**UROS (uroporphyrinogen III synthase) in Homo sapiens**

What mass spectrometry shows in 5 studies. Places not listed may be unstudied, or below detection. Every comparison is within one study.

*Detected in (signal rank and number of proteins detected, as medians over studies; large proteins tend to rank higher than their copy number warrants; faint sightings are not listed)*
- blood platelets; no. 2400 of 4100 (1 study)
- AML cells; no. 3700 of 5700 (1 study)
- K562 cells; no. 4700 of 8100 (1 study)
- NALM-6 cells; no. 5300 of 8100 (1 study)

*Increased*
- proliferative early-passage human IMR90 lung fibroblasts | Inflachromene (5 days) vs untreated | 1.8x (n=3)
- proliferative early-passage human IMR90 lung fibroblasts | serum starvation (0.01% FBS, 1 day) vs complete medium | 1.5x (n=3)

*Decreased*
- human HCT116 cells with auxin-inducible degron-tagged UPF1 | auxin-induced UPF1 depletion (24 h) vs DMSO | 1.6x (n=4)